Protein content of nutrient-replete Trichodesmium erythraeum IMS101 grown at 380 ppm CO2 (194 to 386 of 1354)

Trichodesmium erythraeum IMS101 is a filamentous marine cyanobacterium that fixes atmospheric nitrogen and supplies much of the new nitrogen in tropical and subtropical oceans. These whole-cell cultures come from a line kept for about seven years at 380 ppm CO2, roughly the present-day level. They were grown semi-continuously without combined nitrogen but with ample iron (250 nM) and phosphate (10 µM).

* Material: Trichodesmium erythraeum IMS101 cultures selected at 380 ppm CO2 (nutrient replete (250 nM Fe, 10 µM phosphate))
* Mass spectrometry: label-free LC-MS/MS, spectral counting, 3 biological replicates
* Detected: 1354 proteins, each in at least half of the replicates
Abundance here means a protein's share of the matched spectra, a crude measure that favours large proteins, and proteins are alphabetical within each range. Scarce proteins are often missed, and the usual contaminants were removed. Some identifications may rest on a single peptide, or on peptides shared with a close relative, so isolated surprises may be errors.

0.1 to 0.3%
gene or accession,name
gi|113474047,threonine synthase
gi|113474088,class V aminotransferase
gi|113474119,glycogen/starch/alpha-glucan phosphorylase
gi|113474166,pentapeptide repeat-containing protein
gi|113474201,hypothetical protein
gi|113474202,hypothetical protein
gi|113474247,phosphonate ABC transporter periplasmic phosphonate-binding protein
gi|113474441,ATP-dependent Clp protease proteolytic subunit ClpP
gi|113474466,glycosyl transferase family protein
gi|113474532,transaldolase
gi|113474560,methyl-accepting chemotaxis sensory transducer with GAF sensor
gi|113474661,phosphoenolpyruvate carboxylase
gi|113474681,hypothetical protein
gi|113474690,anion-transporting ATPase
gi|113474737,translation initiation factor 3
gi|113474756,two component transcriptional regulator
gi|113474777,phycobilisome linker polypeptide
gi|113474831,
gi|113474854,methionine synthase
gi|113474934,rpsB gene product
gi|113474992,hypothetical protein
gi|113475008,FkbM family methyltransferase
gi|113475053,prolyl-tRNA synthetase
gi|113475099,tpiA gene product
gi|113475182,sulfotransferase
gi|113475197,hypothetical protein
gi|113475270,NADH dehydrogenase subunit I
gi|113475272,citrate synthase
gi|113475381,leucyl-tRNA synthetase
gi|113475463,"3'(2'),5'-bisphosphate nucleotidase"
gi|113475465,hypothetical protein
gi|113475541,hypothetical protein
gi|113475593,aldehyde dehydrogenase
gi|113475683,enoyl-(acyl carrier protein) reductase
gi|113475696,gcvT gene product
gi|113475757,AMP-dependent synthetase and ligase
gi|113475820,dihydroorotase
gi|113475843,F0F1 ATP synthase subunit B'
gi|113475850,phycobilisome linker polypeptide
gi|113475961,arsenite-activated ATPase ArsA
gi|113475963,gas vesicle protein GvpN
gi|113475987,hypothetical protein
gi|113475997,peptidase S8/S53 subtilisin kexin sedolisin
gi|113475998,lysyl-tRNA synthetase
gi|113476003,acetyl-CoA synthetase
gi|113476062,diaminopimelate decarboxylase
gi|113476083,hypothetical protein
gi|113476121,30S ribosomal protein S1P
gi|113476310,hemolysin-type calcium-binding protein
gi|113476371,glycerophosphoryl diester phosphodiesterase
gi|113476428,nitrogen regulatory protein P-II
gi|113476429,acetolactate synthase 3 catalytic subunit
gi|113476557,rpsM gene product
gi|113476563,rpsE gene product
gi|113476567,rplE gene product
gi|113476569,rplN gene product
gi|113476577,rplW gene product
gi|113476580,NADH dehydrogenase I subunit N
gi|113476665,O-methyltransferase family protein
gi|113476806,adenylosuccinate synthetase
gi|113476813,"L,L-diaminopimelate aminotransferase"
gi|113476946,valS gene product
gi|113477010,hypothetical protein
gi|113477024,seryl-tRNA synthetase
gi|113477034,phosphate ABC transporter substrate-binding protein
gi|113477036,phosphate ABC transporter periplasmic phosphate-binding protein
gi|113477059,NmrA-like protein
gi|113477178,acetyl-CoA carboxylase biotin carboxylase subunit
gi|113477227,cell division protein FtsZ
gi|113477237,frr gene product
gi|113477277,beta-ketoacyl synthase
gi|113477290,allophycocyanin subunit beta
gi|113477297,gatB gene product
gi|113477328,lipase
gi|113477348,hypothetical protein
gi|113477361,photosystem II manganese-stabilizing protein PsbO
gi|113477398,DNA gyrase subunit B
gi|113477422,argS gene product
gi|113477437,cysS gene product
gi|113477443,zeta-carotene desaturase / three-step phytoene desaturase
gi|113477471,hypothetical protein
gi|113477503,phage shock protein A PspA
gi|113477559,bifunctional nitrogenase molybdenum-cofactor biosynthesis protein NifE/NifN
gi|113477691,Ferritin and Dps
gi|113478077,RNA-binding region RNP-1
gi|113478111,cysteine synthase A
gi|113478159,psbU gene product
gi|113478343,
gi|113478355,glycine dehydrogenase

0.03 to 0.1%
gene or accession,protein name
gi|113473950,arsenite-activated ATPase ArsA
gi|113473972,argJ gene product
gi|113474037,extracellular ligand-binding receptor
gi|113474091,glutamate--tRNA(Gln) ligase / glutamyl-tRNA synthetase
gi|113474159,rplA gene product
gi|113474185,aspartate aminotransferase
gi|113474192,peptidyl-prolyl isomerase
gi|113474193,flavin reductase-like FMN-binding protein
gi|113474211,rpsD gene product
gi|113474285,HAD family hydrolase
gi|113474359,NAD-dependent epimerase/dehydratase
gi|113474367,hypothetical protein
gi|113474399,6-phosphogluconolactonase
gi|113474438,tryptophan synthase subunit beta
gi|113474543,dihydropteridine reductase
gi|113474544,dihydropteroate synthase
gi|113474552,hypothetical protein
gi|113474581,signal recognition particle-docking protein FtsY
gi|113474608,flavin reductase-like FMN-binding protein
gi|113474615,peptidase-like protein
gi|113474704,putative nickel-containing superoxide dismutase
gi|113474778,CpcD phycobilisome linker-like
gi|113474824,hypothetical protein
gi|113474825,3-isopropylmalate dehydratase small subunit
gi|113474912,C-terminal processing peptidase-2
gi|113475006,clpP gene product
gi|113475049,cyclophilin type peptidyl-prolyl cis-trans isomerase
gi|113475152,hemolysin-type calcium-binding protein
gi|113475159,thrS gene product
gi|113475169,peptidyl-prolyl isomerase
gi|113475191,glycosyl transferase family protein
gi|113475211,ATP-dependent Clp protease proteolytic subunit ClpP
gi|113475215,inorganic diphosphatase
gi|113475242,PRC-barrel protein
gi|113475320,Nitrilase/cyanide hydratase and apolipoprotein N-acyltransferase
gi|113475376,thioredoxin-disulfide reductase
gi|113475412,photosystem II 11 kD protein
gi|113475475,methionyl-tRNA synthetase
gi|113475550,rplT gene product
gi|113475669,LysR family transcriptional regulator
gi|113475842,F0F1 ATP synthase subunit B
gi|113475845,F0F1 ATP synthase subunit A
gi|113475859,protoporphyrinogen oxidase
gi|113475887,asnC gene product
gi|113475894,2-isopropylmalate synthase
gi|113475896,hypothetical protein
gi|113476099,hypothetical protein
gi|113476101,hypothetical protein
gi|113476144,ribose-5-phosphate isomerase A
gi|113476149,signal recognition particle subunit FFH/SRP54 (srp54)
gi|113476171,flavodoxin
gi|113476255,acetylornithine aminotransferase
gi|113476274,aldo/keto reductase
gi|113476306,cyclophilin type peptidyl-prolyl cis-trans isomerase
gi|113476380,Ferritin and Dps
gi|113476381,argC gene product
gi|113476504,pyruvate kinase
gi|113476533,hypothetical protein
gi|113476549,prfA gene product
gi|113476552,rplM gene product
gi|113476556,30S ribosomal protein S11
gi|113476560,adenylate kinase
gi|113476566,rpsH gene product
gi|113476573,rpsC gene product
gi|113476575,rpsS gene product
gi|113476578,rplD gene product
gi|113476611,hypothetical protein
gi|113476653,hypothetical protein
gi|113476766,hypothetical protein
gi|113476792,hypothetical protein
gi|113476822,IMP dehydrogenase
gi|113476903,hypothetical protein
gi|113476921,Na-Ca exchanger/integrin-beta4
gi|113477002,NADH dehydrogenase subunit B
gi|113477005,Ycf48-like protein
gi|113477056,PpiC-type peptidyl-prolyl cis-trans isomerase
gi|113477105,dihydrodipicolinate reductase
gi|113477135,FAD-dependent pyridine nucleotide-disulfide oxidoreductase
gi|113477161,avtA gene product
gi|113477197,rpsR gene product
gi|113477200,DEAD/DEAH box helicase
gi|113477262,circadian clock protein KaiC
gi|113477296,redoxin
gi|113477407,hypothetical protein
gi|113477444,molecular chaperone DnaK
gi|113477457,hypothetical protein
gi|113477534,Mo-dependent nitrogenase-like
gi|113477540,hypothetical protein
gi|113477555,Fe-S cluster assembly protein NifU
gi|113477570,murE gene product
gi|113477578,daunorubicin resistance ABC transporter ATPase subunit
gi|113477587,adenylosuccinate lyase
gi|113477597,peptidoglycan binding domain-containing protein
gi|113477705,putative sensor protein
gi|113477734,microcompartments protein
gi|113477759,cysteine desulfurase activator complex subunit SufB
gi|113477761,FeS assembly protein SufD
gi|113477783,hypothetical protein
gi|113478001,folE gene product
gi|113478061,hypothetical protein
gi|113478127,mechanosensitive ion channel MscS
gi|113478129,photosystem q(b) protein
gi|113478281,DegT/DnrJ/EryC1/StrS aminotransferase
gi|113478347,"multicopper oxidase, type 2"